# ARHGEF7 Rho guanine nucleotide exchange factor 7, Chlorocebus sabaeus

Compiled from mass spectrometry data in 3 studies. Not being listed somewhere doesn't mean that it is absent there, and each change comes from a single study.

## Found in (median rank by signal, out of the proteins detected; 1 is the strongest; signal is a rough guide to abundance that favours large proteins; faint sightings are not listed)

  COS-7 cells  no. 3100 of 7900 (1 study)
  Vero E6 cells (Chlorocebus sabaeus with Severe acute respiratory syndrome coronavirus 2)  no. 3000 of 5200 (2 studies, 2700 to 3300)
  Vero E6 cells  no. 3200 of 5100 (2 studies, 2800 to 3600)